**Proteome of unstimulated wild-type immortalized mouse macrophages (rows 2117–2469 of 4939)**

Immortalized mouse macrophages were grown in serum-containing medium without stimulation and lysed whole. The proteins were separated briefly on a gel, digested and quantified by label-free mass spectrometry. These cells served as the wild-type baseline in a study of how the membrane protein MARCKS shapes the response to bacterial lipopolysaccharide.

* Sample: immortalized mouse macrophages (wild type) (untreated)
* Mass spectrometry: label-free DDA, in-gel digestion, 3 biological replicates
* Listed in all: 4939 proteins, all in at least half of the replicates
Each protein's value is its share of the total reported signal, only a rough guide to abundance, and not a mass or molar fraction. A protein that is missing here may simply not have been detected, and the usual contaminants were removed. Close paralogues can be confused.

* Wdr46, WD repeat-containing protein 46 | 43 ppm
* Sco2, Protein SCO2 homolog, mitochondrial | 43 ppm
* Xrcc4, DNA repair protein XRCC4 | 43 ppm
* Eed, Polycomb protein EED | 43 ppm
* Ndufb5, NADH dehydrogenase [ubiquinone] 1 beta subcomplex subunit 5, mitochondrial | 43 ppm
* Wdr70, WD repeat-containing protein 70 | 43 ppm
* Lamtor3, Ragulator complex protein LAMTOR3 | 43 ppm
* Abracl, Costars family protein ABRACL | 43 ppm
* Lig3, DNA ligase 3 | 43 ppm
* Fnta, Protein farnesyltransferase/geranylgeranyltransferase type-1 subunit alpha | 43 ppm
* Thtpa, Thiamine-triphosphatase | 43 ppm
* Cybc1, Cytochrome b-245 chaperone 1 | 43 ppm
* Agk, Acylglycerol kinase, mitochondrial | 43 ppm
* Aatf, Protein AATF | 43 ppm
* Gabarapl2, Gamma-aminobutyric acid receptor-associated protein-like 2 | 43 ppm
* Mindy1, Ubiquitin carboxyl-terminal hydrolase MINDY-1 | 43 ppm
* Fbxo22, F-box only protein 22 | 43 ppm
* Sap18, Histone deacetylase complex subunit SAP18 | 43 ppm
* Clpx, ATP-dependent clpX-like chaperone, mitochondrial | 43 ppm
* Lsm6, U6 snRNA-associated Sm-like protein LSm6 | 43 ppm
* Capn2, Calpain-2 catalytic subunit | 43 ppm
* Abcd2, ATP-binding cassette sub-family D member 2 | 43 ppm
* Grsf1, G-rich sequence factor 1 | 43 ppm
* Gpd1l, Glycerol-3-phosphate dehydrogenase 1-like protein | 43 ppm
* Cox7a2, Cytochrome c oxidase subunit 7A2, mitochondrial | 43 ppm
* Gsk3b, Glycogen synthase kinase-3 beta | 43 ppm
* Msr1, Macrophage scavenger receptor types I and II | 43 ppm
* Nup37, Nucleoporin Nup37 | 43 ppm
* Tigar, Fructose-2,6-bisphosphatase TIGAR | 43 ppm
* Txn2, Thioredoxin, mitochondrial | 42 ppm
* Osbp, Oxysterol-binding protein 1 | 42 ppm
* Cdc123, Translation initiation factor eIF2 assembly protein | 42 ppm
* Mrpl1, Large ribosomal subunit protein uL1m | 42 ppm
* Uba3, NEDD8-activating enzyme E1 catalytic subunit | 42 ppm
* Map1s, Microtubule-associated protein 1S | 42 ppm
* Atp6ap1, V-type proton ATPase subunit S1 | 42 ppm
* Magt1, Dolichyl-diphosphooligosaccharide--protein glycosyltransferase subunit MAGT1 | 42 ppm
* Commd5, COMM domain-containing protein 5 | 42 ppm
* Rpl37a, Large ribosomal subunit protein eL43 | 42 ppm
* Ptbp2, Polypyrimidine tract-binding protein 2 | 42 ppm
* Herc4, Probable E3 ubiquitin-protein ligase HERC4 | 42 ppm
* Syne3, Nesprin-3 | 42 ppm
* Gdi1, Rab GDP dissociation inhibitor alpha | 42 ppm
* Mrpl4, Large ribosomal subunit protein uL4m | 42 ppm
* Aldh3b1, Aldehyde dehydrogenase family 3 member B1 | 42 ppm
* Atxn3, Ataxin-3 | 42 ppm
* Fam98a, Protein FAM98A | 42 ppm
* Ist1, IST1 homolog | 42 ppm
* Mettl13, eEF1A lysine and N-terminal methyltransferase | 42 ppm
* Ecsit, Evolutionarily conserved signaling intermediate in Toll pathway, mitochondrial | 42 ppm
* Tmed4, Transmembrane emp24 domain-containing protein 4 | 42 ppm
* Npepl1, Probable aminopeptidase NPEPL1 | 42 ppm
* Rpa3, Replication protein A 14 kDa subunit | 42 ppm
* Pola1, DNA polymerase alpha catalytic subunit | 41 ppm
* Nubp2, Cytosolic Fe-S cluster assembly factor NUBP2 | 41 ppm
* Dnaaf5, Dynein axonemal assembly factor 5 | 41 ppm
* Ociad1, OCIA domain-containing protein 1 | 41 ppm
* Wnk1, Serine/threonine-protein kinase WNK1 | 41 ppm
* Cdk11b, Cyclin-dependent kinase 11B | 41 ppm
* Creg1, Protein CREG1 | 41 ppm
* Col1a1, Collagen alpha-1(I) chain | 41 ppm
* Exosc8, Exosome complex component RRP43 | 41 ppm
* Usp24, Ubiquitin carboxyl-terminal hydrolase 24 | 41 ppm
* Gnb1, Guanine nucleotide-binding protein G(I)/G(S)/G(T) subunit beta-1 | 41 ppm
* Map1lc3b, Microtubule-associated protein 1 light chain 3 beta | 41 ppm
* Lims1, LIM and senescent cell antigen-like-containing domain protein 1 | 41 ppm
* Pcyox1l, Prenylcysteine oxidase 1-like | 41 ppm
* Ppt1, Palmitoyl-protein thioesterase 1 | 41 ppm
* Vti1b, Vesicle transport through interaction with t-SNAREs homolog 1B | 41 ppm
* Kif23, Kinesin-like protein KIF23 | 41 ppm
* Oas3, 2'-5'-oligoadenylate synthase 3 | 41 ppm
* Rnaseh2a, Ribonuclease H2 subunit A | 41 ppm
* Trip10, Cdc42-interacting protein 4 | 41 ppm
* Sar1a, Small COPII coat GTPase SAR1A | 41 ppm
* Cd9, CD9 antigen | 41 ppm
* Gtf2b, Transcription initiation factor IIB | 41 ppm
* Sltm, SAFB-like transcription modulator | 41 ppm
* Glrx, Glutaredoxin-1 | 41 ppm
* Pcmt1, Protein-L-isoaspartate(D-aspartate) O-methyltransferase | 40 ppm
* Ccar1, Cell division cycle and apoptosis regulator protein 1 | 40 ppm
* Ifitm3, Interferon-induced transmembrane protein 3 | 40 ppm
* Exosc5, Exosome complex component RRP46 | 40 ppm
* Pcnp, PEST proteolytic signal-containing nuclear protein | 40 ppm
* Gla, Alpha-galactosidase A | 40 ppm
* Exosc2, Exosome complex component RRP4 | 40 ppm
* Fcgr2, Low affinity immunoglobulin gamma Fc region receptor II | 40 ppm
* Acyp1, Acylphosphatase-1 | 40 ppm
* Dgkz, Diacylglycerol kinase zeta | 40 ppm
* Tmx3, Protein disulfide-isomerase TMX3 | 40 ppm
* Mccc1, Methylcrotonoyl-CoA carboxylase subunit alpha, mitochondrial | 40 ppm
* Etfdh, Electron transfer flavoprotein-ubiquinone oxidoreductase, mitochondrial | 40 ppm
* Ndufa6, NADH dehydrogenase [ubiquinone] 1 alpha subcomplex subunit 6 | 40 ppm
* Smad2, Mothers against decapentaplegic homolog 2 | 40 ppm
* Baz1a, Bromodomain adjacent to zinc finger domain protein 1A | 40 ppm
* Rabggta, Geranylgeranyl transferase type-2 subunit alpha | 40 ppm
* Mpi, Mannose-6-phosphate isomerase | 40 ppm
* Pip4k2a, Phosphatidylinositol 5-phosphate 4-kinase type-2 alpha | 40 ppm
* Dcun1d5, DCN1-like protein 5 | 40 ppm
* Zpr1, Zinc finger protein ZPR1 | 40 ppm
* Dohh, Deoxyhypusine hydroxylase | 40 ppm
* Anln, Anillin | 40 ppm
* Pofut1, GDP-fucose protein O-fucosyltransferase 1 | 40 ppm
* Atrx, Transcriptional regulator ATRX | 40 ppm
* Rfc3, Replication factor C subunit 3 | 40 ppm
* Mrpl17, Large ribosomal subunit protein bL17m | 40 ppm
* Znf622, Cytoplasmic 60S subunit biogenesis factor ZNF622 | 40 ppm
* Ranbp10, Ran-binding protein 10 | 40 ppm
* Fn1, Fibronectin | 39 ppm
* Klhdc4, Kelch domain-containing protein 4 | 39 ppm
* Actr10, Actin-related protein 10 | 39 ppm
* Lamtor2, Ragulator complex protein LAMTOR2 | 39 ppm
* Fmnl3, Formin-like protein 3 | 39 ppm
* Vta1, Vacuolar protein sorting-associated protein VTA1 homolog | 39 ppm
* Ctu2, Cytoplasmic tRNA 2-thiolation protein 2 | 39 ppm
* Ufsp2, Ufm1-specific protease 2 | 39 ppm
* Jpt2, Jupiter microtubule associated homolog 2 | 39 ppm
* Cox7c, Cytochrome c oxidase subunit 7C, mitochondrial | 39 ppm
* Mrpl45, Large ribosomal subunit protein mL45 | 39 ppm
* Sf3b6, Splicing factor 3B subunit 6 | 39 ppm
* Rrp7a, Ribosomal RNA-processing protein 7 homolog A | 39 ppm
* Cox6b1, Cytochrome c oxidase subunit 6B1 | 39 ppm
* Sec61g, Protein transport protein Sec61 subunit gamma | 39 ppm
* Dera, Deoxyribose-phosphate aldolase | 39 ppm
* Dnph1, 5-hydroxymethyl-dUMP N-hydrolase | 39 ppm
* Ndufc2, NADH dehydrogenase [ubiquinone] 1 subunit C2 | 39 ppm
* Ubfd1, Ubiquitin domain-containing protein UBFD1 | 39 ppm
* Selenoh, Selenoprotein H | 39 ppm
* Cdan1, Codanin-1 | 39 ppm
* Ndrg1, Protein NDRG1 | 39 ppm
* Tomm20, Mitochondrial import receptor subunit TOM20 homolog | 39 ppm
* Acsl1, Long-chain-fatty-acid--CoA ligase 1 | 39 ppm
* Stt3b, Dolichyl-diphosphooligosaccharide--protein glycosyltransferase subunit STT3B | 39 ppm
* Dnajb1, DnaJ homolog subfamily B member 1 | 39 ppm
* Mta1, Metastasis-associated protein MTA1 | 39 ppm
* Myo18a, Unconventional myosin-XVIIIa | 39 ppm
* Nol7, U3 small nucleolar RNA-associated protein NOL7 | 39 ppm
* Ifrd1, Interferon-related developmental regulator 1 | 39 ppm
* Fam114a2, Protein FAM114A2 | 38 ppm
* Bcap29, B-cell receptor-associated protein 29 | 38 ppm
* Esf1, ESF1 homolog | 38 ppm
* Gstm5, Glutathione S-transferase Mu 5 | 38 ppm
* Sec11c, Signal peptidase complex catalytic subunit SEC11C | 38 ppm
* Ldhb, L-lactate dehydrogenase B chain | 38 ppm
* Tsg101, Tumor susceptibility gene 101 protein | 38 ppm
* Bphl, Serine hydrolase BPHL | 38 ppm
* Vmp1, Vacuole membrane protein 1 | 38 ppm
* Prim2, DNA primase large subunit | 38 ppm
* Mesd, LRP chaperone MESD | 38 ppm
* Dnase2, Deoxyribonuclease-2-alpha | 38 ppm
* Pfkm, ATP-dependent 6-phosphofructokinase, muscle type | 38 ppm
* Rexo4, RNA exonuclease 4 | 38 ppm
* Mat2b, Methionine adenosyltransferase 2 subunit beta | 38 ppm
* Usp8, Ubiquitin carboxyl-terminal hydrolase 8 | 38 ppm
* Gltp, Glycolipid transfer protein | 38 ppm
* Ptp4a1, Protein tyrosine phosphatase type IVA 1 | 38 ppm
* Syap1, Synapse-associated protein 1 | 38 ppm
* Ripk1, Receptor-interacting serine/threonine-protein kinase 1 | 38 ppm
* Srp9, Signal recognition particle 9 kDa protein | 38 ppm
* Ythdf1, YTH domain-containing family protein 1 | 38 ppm
* Glb1, Beta-galactosidase | 38 ppm
* Tor1aip1, Torsin-1A-interacting protein 1 | 38 ppm
* Znhit2, Zinc finger HIT domain-containing protein 2 | 38 ppm
* Ermp1, Endoplasmic reticulum metallopeptidase 1 | 37 ppm
* Ikbkb, Inhibitor of nuclear factor kappa-B kinase subunit beta | 37 ppm
* Urb1, Nucleolar pre-ribosomal-associated protein 1 | 37 ppm
* Sf3a2, Splicing factor 3A subunit 2 | 37 ppm
* Map4, Microtubule-associated protein 4 | 37 ppm
* Pgrmc2, Membrane-associated progesterone receptor component 2 | 37 ppm
* Exosc1, Exosome complex component CSL4 | 37 ppm
* Sting1, Stimulator of interferon genes protein | 37 ppm
* Ndufaf5, Arginine-hydroxylase NDUFAF5, mitochondrial | 37 ppm
* Man2b1, Lysosomal alpha-mannosidase | 37 ppm
* Adprs, ADP-ribosylhydrolase ARH3 | 37 ppm
* Iba57, Iron-sulfur cluster assembly factor IBA57, mitochondrial | 37 ppm
* Kif20a, Kinesin-like protein KIF20A | 37 ppm
* Supv3l1, ATP-dependent RNA helicase SUPV3L1, mitochondrial | 37 ppm
* Vps36, Vacuolar protein-sorting-associated protein 36 | 37 ppm
* Nfu1, NFU1 iron-sulfur cluster scaffold homolog, mitochondrial | 37 ppm
* Maea, E3 ubiquitin-protein transferase MAEA | 37 ppm
* Lsm8, U6 snRNA-associated Sm-like protein LSm8 | 37 ppm
* Jmjd6, Bifunctional arginine demethylase and lysyl-hydroxylase JMJD6 | 37 ppm
* Pter, N-acetyltaurine hydrolase | 37 ppm
* Gosr1, Golgi SNAP receptor complex member 1 | 37 ppm
* Celf1, CUGBP Elav-like family member 1 | 37 ppm
* Vps50, Syndetin | 37 ppm
* Ilkap, Integrin-linked kinase-associated serine/threonine phosphatase 2C | 37 ppm
* Alkbh5, RNA demethylase ALKBH5 | 37 ppm
* Ythdf2, YTH domain-containing family protein 2 | 37 ppm
* Riox1, Ribosomal oxygenase 1 | 37 ppm
* Irf5, Interferon regulatory factor 5 | 37 ppm
* Colec12, Collectin-12 | 37 ppm
* Nom1, Nucleolar MIF4G domain-containing protein 1 | 37 ppm
* Tes, Testin | 36 ppm
* Cd84, SLAM family member 5 | 36 ppm
* Polr3c, DNA-directed RNA polymerase III subunit RPC3 | 36 ppm
* Tyms, Thymidylate synthase | 36 ppm
* Plod3, Multifunctional procollagen lysine hydroxylase and glycosyltransferase LH3 | 36 ppm
* Acp2, Lysosomal acid phosphatase | 36 ppm
* Vma22, Vacuolar ATPase assembly protein VMA22 | 36 ppm
* Gcat, 2-amino-3-ketobutyrate coenzyme A ligase, mitochondrial | 36 ppm
* Dctn3, Dynactin subunit 3 | 36 ppm
* Clasp2, CLIP-associating protein 2 | 36 ppm
* Tmx2, Thioredoxin-related transmembrane protein 2 | 36 ppm
* Sec13, Protein SEC13 homolog | 36 ppm
* Selenof, Selenoprotein F | 36 ppm
* Sirt2, NAD-dependent protein deacetylase sirtuin-2 | 36 ppm
* Lpl, Lipoprotein lipase | 36 ppm
* Slc12a9, Solute carrier family 12 member 9 | 36 ppm
* Bcs1l, Mitochondrial chaperone BCS1 | 36 ppm
* Ppp2r5c, Serine/threonine-protein phosphatase 2A 56 kDa regulatory subunit gamma isoform | 36 ppm
* Tbcd, Tubulin-specific chaperone D | 36 ppm
* Dhrs1, Dehydrogenase/reductase SDR family member 1 | 36 ppm
* Glmn, Glomulin | 36 ppm
* Nhp2, H/ACA ribonucleoprotein complex subunit 2 | 35 ppm
* Banf1, Barrier-to-autointegration factor | 35 ppm
* Echdc1, Ethylmalonyl-CoA decarboxylase | 35 ppm
* Sdhd, Succinate dehydrogenase [ubiquinone] cytochrome b small subunit, mitochondrial | 35 ppm
* Snrpf, Small nuclear ribonucleoprotein F | 35 ppm
* Armc10, Armadillo repeat-containing protein 10 | 35 ppm
* Ncstn, Nicastrin | 35 ppm
* Gopc, Golgi-associated PDZ and coiled-coil motif-containing protein | 35 ppm
* Acot2, Acyl-coenzyme A thioesterase 2, mitochondrial | 35 ppm
* Crlf3, Cytokine receptor-like factor 3 | 35 ppm
* Ndufa2, NADH dehydrogenase [ubiquinone] 1 alpha subcomplex subunit 2 | 35 ppm
* Emc8, ER membrane protein complex subunit 8 | 35 ppm
* Plekho1, Pleckstrin homology domain-containing family O member 1 | 35 ppm
* Phyhd1, Phytanoyl-CoA dioxygenase domain-containing protein 1 | 35 ppm
* Smap2, Stromal membrane-associated protein 2 | 35 ppm
* Rexo2, Oligoribonuclease, mitochondrial | 35 ppm
* Trmt61a, tRNA (adenine(58)-N(1))-methyltransferase catalytic subunit TRMT61A | 35 ppm
* Nudt16l1, Tudor-interacting repair regulator protein | 35 ppm
* Kpna4, Importin subunit alpha-3 | 35 ppm
* Ufc1, Ubiquitin-fold modifier-conjugating enzyme 1 | 35 ppm
* Ddx31, ATP-dependent DNA helicase DDX31 | 35 ppm
* Ssr3, Translocon-associated protein subunit gamma | 35 ppm
* Pccb, Propionyl-CoA carboxylase beta chain, mitochondrial | 35 ppm
* Mrpl49, Large ribosomal subunit protein mL49 | 35 ppm
* Tmem41b, Transmembrane protein 41B | 35 ppm
* Ppme1, Protein phosphatase methylesterase 1 | 35 ppm
* Mrps9, Small ribosomal subunit protein uS9m | 35 ppm
* Dcaf13, DDB1- and CUL4-associated factor 13 | 35 ppm
* Snap23, Synaptosomal-associated protein 23 | 35 ppm
* Xab2, Pre-mRNA-splicing factor SYF1 | 35 ppm
* Lypla2, Acyl-protein thioesterase 2 | 35 ppm
* Rpa2, Replication protein A 32 kDa subunit | 35 ppm
* Rab5a, Ras-related protein Rab-5A | 35 ppm
* Mipep, Mitochondrial intermediate peptidase | 34 ppm
* Hs1bp3, HCLS1-binding protein 3 | 34 ppm
* Syngr2, Synaptogyrin-2 | 34 ppm
* Mrps7, Small ribosomal subunit protein uS7m | 34 ppm
* Enoph1, Enolase-phosphatase E1 | 34 ppm
* Rdh13, Retinol dehydrogenase 13 | 34 ppm
* Dnajb6, DnaJ homolog subfamily B member 6 | 34 ppm
* Slirp, SRA stem-loop-interacting RNA-binding protein, mitochondrial | 34 ppm
* Ctbp1, C-terminal-binding protein 1 | 34 ppm
* Arhgap10, Rho GTPase-activating protein 10 | 34 ppm
* Chmp2a, Charged multivesicular body protein 2a | 34 ppm
* Faf1, FAS-associated factor 1 | 34 ppm
* Jak1, Tyrosine-protein kinase JAK1 | 34 ppm
* Sec61b, Protein transport protein Sec61 subunit beta | 34 ppm
* Ap3d1, AP-3 complex subunit delta-1 | 34 ppm
* Commd7, COMM domain-containing protein 7 | 34 ppm
* Rpf1, Ribosome production factor 1 | 34 ppm
* Mrpl43, Large ribosomal subunit protein mL43 | 34 ppm
* Edf1, Endothelial differentiation-related factor 1 | 34 ppm
* Tiprl, TIP41-like protein | 34 ppm
* Prxl2a, Peroxiredoxin-like 2A | 34 ppm
* Thumpd3, tRNA (guanine(6)-N(2))-methyltransferase THUMP3 | 34 ppm
* Plbd2, Putative phospholipase B-like 2 | 34 ppm
* Pum1, Pumilio homolog 1 | 34 ppm
* Itsn1, Intersectin-1 | 34 ppm
* Wasf2, Actin-binding protein WASF2 | 34 ppm
* Smarcc2, SWI/SNF complex subunit SMARCC2 | 34 ppm
* Abcc1, Multidrug resistance-associated protein 1 | 34 ppm
* Utp25, U3 small nucleolar RNA-associated protein 25 homolog | 33 ppm
* Smarcd2, SWI/SNF-related matrix-associated actin-dependent regulator of chromatin subfamily D member 2 | 33 ppm
* Exosc9, Exosome complex component RRP45 | 33 ppm
* Rcor1, REST corepressor 1 | 33 ppm
* Fgd3, FYVE, RhoGEF and PH domain-containing protein 3 | 33 ppm
* Stx7, Syntaxin-7 | 33 ppm
* Galnt7, N-acetylgalactosaminyltransferase 7 | 33 ppm
* Gigyf2, GRB10-interacting GYF protein 2 | 33 ppm
* Hacd3, Very-long-chain (3R)-3-hydroxyacyl-CoA dehydratase 3 | 33 ppm
* Pin4, Peptidyl-prolyl cis-trans isomerase NIMA-interacting 4 | 33 ppm
* Pef1, Peflin | 33 ppm
* Sfxn3, Sideroflexin-3 | 33 ppm
* Eefsec, Selenocysteine-specific elongation factor | 33 ppm
* Sacm1l, Phosphatidylinositol-3-phosphatase SAC1 | 33 ppm
* Tamm41, Phosphatidate cytidylyltransferase, mitochondrial | 33 ppm
* Timm9, Mitochondrial import inner membrane translocase subunit Tim9 | 33 ppm
* Ube3c, Ubiquitin-protein ligase E3C | 33 ppm
* Abcg2, Broad substrate specificity ATP-binding cassette transporter ABCG2 | 33 ppm
* Fads2, Acyl-CoA 6-desaturase | 33 ppm
* Trpv2, Transient receptor potential cation channel subfamily V member 2 | 33 ppm
* Safb, Scaffold attachment factor B1 | 33 ppm
* Uri1, Unconventional prefoldin RPB5 interactor | 33 ppm
* Qrsl1, Glutamyl-tRNA(Gln) amidotransferase subunit A, mitochondrial | 33 ppm
* Dck, Deoxycytidine kinase | 33 ppm
* Arih1, E3 ubiquitin-protein ligase ARIH1 | 33 ppm
* Mrps30, Large ribosomal subunit protein mL65 | 33 ppm
* Frg1, Protein FRG1 | 33 ppm
* Polr3b, DNA-directed RNA polymerase III subunit RPC2 | 33 ppm
* Mrpl19, Large ribosomal subunit protein bL19m | 33 ppm
* Fyb1, FYN-binding protein 1 | 33 ppm
* Vamp8, Vesicle-associated membrane protein 8 | 33 ppm
* Git2, ARF GTPase-activating protein GIT2 | 33 ppm
* Scyl2, SCY1-like protein 2 | 32 ppm
* Uqcc1, Ubiquinol-cytochrome c reductase complex assembly factor 1 | 32 ppm
* Pfdn6, Prefoldin subunit 6 | 32 ppm
* Pkn2, Serine/threonine-protein kinase N2 | 32 ppm
* Vps25, Vacuolar protein-sorting-associated protein 25 | 32 ppm
* Ndc1, Nucleoporin NDC1 | 32 ppm
* Maoa, Amine oxidase [flavin-containing] A | 32 ppm
* Plekha2, Pleckstrin homology domain-containing family A member 2 | 32 ppm
* Scaf8, SR-related and CTD-associated factor 8 | 32 ppm
* Smarce1, SWI/SNF-related matrix-associated actin-dependent regulator of chromatin subfamily E member 1 | 32 ppm
* Cth, Cystathionine gamma-lyase | 32 ppm
* Mrps26, Small ribosomal subunit protein mS26 | 32 ppm
* Eps15, Epidermal growth factor receptor substrate 15 | 32 ppm
* Git1, ARF GTPase-activating protein GIT1 | 32 ppm
* Dynlt1, Dynein light chain Tctex-type 1 | 32 ppm
* Dph5, Diphthine methyl ester synthase | 32 ppm
* Nhlrc2, NHL repeat-containing protein 2 | 32 ppm
* Mbd3, Methyl-CpG-binding domain protein 3 | 32 ppm
* Hgsnat, Heparan-alpha-glucosaminide N-acetyltransferase | 32 ppm
* Virma, Protein virilizer homolog | 32 ppm
* Lsm12, Protein LSM12 | 32 ppm
* Skap2, Src kinase-associated phosphoprotein 2 | 32 ppm
* Pde6d, Retinal rod rhodopsin-sensitive cGMP 3',5'-cyclic phosphodiesterase subunit delta | 32 ppm
* Gnl1, Guanine nucleotide-binding protein-like 1 | 32 ppm
* Ccdc86, Coiled-coil domain-containing protein 86 | 32 ppm
* Nqo2, Ribosyldihydronicotinamide dehydrogenase [quinone] | 32 ppm
* Lyplal1, Lysophospholipase-like protein 1 | 32 ppm
* Gmfg, Glia maturation factor gamma | 32 ppm
* Snx9, Sorting nexin-9 | 32 ppm
* Timm23, Mitochondrial import inner membrane translocase subunit Tim23 | 32 ppm
* Dazap1, DAZ-associated protein 1 | 32 ppm
* Fth1, Ferritin heavy chain | 32 ppm
* Mrps31, Small ribosomal subunit protein mS31 | 32 ppm
* Map2k3, Dual specificity mitogen-activated protein kinase kinase 3 | 32 ppm
* Spcs1, Signal peptidase complex subunit 1 | 31 ppm
* Bud23, 18S rRNA (guanine-N(7))-methyltransferase | 31 ppm
* Acox1, Peroxisomal acyl-coenzyme A oxidase 1 | 31 ppm
* Ncbp2, Nuclear cap-binding protein subunit 2 | 31 ppm
* Glrx5, Glutaredoxin-related protein 5, mitochondrial | 31 ppm
* Slc7a5, Large neutral amino acids transporter small subunit 1 | 31 ppm
* Lias, Lipoyl synthase, mitochondrial | 31 ppm
* Ndufs8, NADH dehydrogenase [ubiquinone] iron-sulfur protein 8, mitochondrial | 31 ppm
* Kif20b, Kinesin-like protein KIF20B | 31 ppm
* Utp3, Something about silencing protein 10 | 31 ppm
* Elp2, Elongator complex protein 2 | 31 ppm
* Papss1, Bifunctional 3'-phosphoadenosine 5'-phosphosulfate synthase 1 | 31 ppm
* Ppm1f, Protein phosphatase 1F | 31 ppm